== Dbndd2 (Dysbindin domain-containing protein 2), Rattus norvegicus ==

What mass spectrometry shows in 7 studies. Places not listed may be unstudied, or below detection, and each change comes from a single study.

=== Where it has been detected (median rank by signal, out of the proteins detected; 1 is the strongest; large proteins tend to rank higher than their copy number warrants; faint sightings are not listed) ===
- cerebellum molecular layer | rank 1400 of 5100 (1 study)
- cerebellar white matter | rank 1600 of 4900 (1 study)
- hippocampus | rank 2700 of 8000 (3 studies, 2400 to 5800)
- spinal cord | rank 2600 of 7100 (1 study)
- INS-1E cells | rank 6100 of 10000 (1 study)

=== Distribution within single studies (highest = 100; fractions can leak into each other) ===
- fractions of INS-1E cells: cytoplasm 100, whole 20, membranes 1

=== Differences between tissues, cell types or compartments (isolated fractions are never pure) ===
- Rattus norvegicus INS-1E cells; cytoplasm vs total lysate: 3.9× higher (n=3)

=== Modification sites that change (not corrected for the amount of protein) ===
- S117 phosphorylation (Q331S7): differentiated rat L6 myotubes; TPA vs untreated: 2.4× higher (n=3)
- S117 phosphorylation (Q331S7): differentiated rat L6 myotubes; hyperosmotic stress vs untreated: 3.2× higher (n=3)
- S120 phosphorylation (Q331S7): differentiated rat L6 myotubes; TPA vs untreated: 2.7× higher (n=3)
- S120 phosphorylation (Q331S7): differentiated rat L6 myotubes; hyperosmotic stress vs untreated: 4.4× higher (n=3)